# BT_3035 (Carboxy-terminal processing protease) in Bacteroides thetaiotaomicron [Q8A3B9]

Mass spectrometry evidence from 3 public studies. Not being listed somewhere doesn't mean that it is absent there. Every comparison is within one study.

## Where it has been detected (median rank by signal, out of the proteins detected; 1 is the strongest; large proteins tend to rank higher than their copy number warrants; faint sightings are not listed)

- cultured cells [#1300 of 2100 (2 studies, 1200 to 1400)]
- cultured cells (Bacteroides thetaiotaomicron with Agathobacter rectalis) [#1400 of 2000 (1 study)]

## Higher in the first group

- egg-white protein vs glucose as sole carbon source, in Bacteroides thetaiotaomicron VPI-5482 cultures in minimal medium: 2.2-fold (n=3)